## Dipeptidyl-peptidase (BT_0236), Bacteroides thetaiotaomicron

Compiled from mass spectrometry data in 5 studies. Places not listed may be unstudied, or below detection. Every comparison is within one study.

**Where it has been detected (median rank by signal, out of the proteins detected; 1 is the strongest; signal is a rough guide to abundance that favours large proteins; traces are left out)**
- cultured cells (Bacteroides thetaiotaomicron with Agathobacter rectalis): rank 750 of 2000 (1 study)
- cultured cells: rank 810 of 1900 (4 studies, 660 to 920)

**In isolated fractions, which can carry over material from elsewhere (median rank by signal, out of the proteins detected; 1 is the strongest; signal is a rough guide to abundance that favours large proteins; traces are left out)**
- cultured cells, membranes: rank 870 of 3200 (1 study)